**Equus caballus GLO1 (Lactoylglutathione lyase)**

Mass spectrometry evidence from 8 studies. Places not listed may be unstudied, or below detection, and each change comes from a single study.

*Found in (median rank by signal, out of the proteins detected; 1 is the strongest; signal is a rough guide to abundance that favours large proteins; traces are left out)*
  left atrium | rank 39 of 3100 (3 studies, 34 to 280)
  right atrium | rank 160 of 3900 (2 studies, 51 to 260)
  left ventricle | rank 160 of 3600 (2 studies, 54 to 270)
  right ventricle | rank 250 of 4600 (1 study)
  endometrium | rank 240 of 2000 (1 study)
  common digital extensor tendon | rank 450 of 3800 (1 study)
  superficial digital flexor tendon | rank 530 of 4600 (1 study)
  deep digital flexor tendon | rank 520 of 3900 (1 study)
  articular cartilage | rank 480 of 3000 (1 study)
  myofibroblasts | rank 880 of 3200 (1 study)
  dental pulp | rank 500 of 880 (1 study)